# yellow-h – Dopaminechrome tautomerase in Drosophila melanogaster

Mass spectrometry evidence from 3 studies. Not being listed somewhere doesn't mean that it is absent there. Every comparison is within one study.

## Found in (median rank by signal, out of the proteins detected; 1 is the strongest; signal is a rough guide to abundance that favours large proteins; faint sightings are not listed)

prepupa; rank 1800 of 6900 (1 study)
larva; rank 1700 of 5000 (1 study)
head; rank 2200 of 5800 (2 studies, 2000 to 2400)

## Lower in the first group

Lsp2 knockdown vs control [Drosophila melanogaster prepupae]: 2.2-fold (n=6)